Title: Proteus mirabilis tsf (Elongation factor Ts)

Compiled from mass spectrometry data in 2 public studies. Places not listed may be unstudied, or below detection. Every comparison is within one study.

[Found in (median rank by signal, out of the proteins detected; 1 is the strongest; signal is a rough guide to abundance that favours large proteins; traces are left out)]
* cultured cells; rank 6 of 1700 (1 study)
* biofilm (Proteus mirabilis with Escherichia coli); rank 52 of 5300 (1 study)
* biofilm (Proteus mirabilis with Escherichia coli with Enterococcus faecalis); rank 61 of 5700 (1 study)
* biofilm (Proteus mirabilis with Enterococcus faecalis); rank 80 of 5000 (1 study)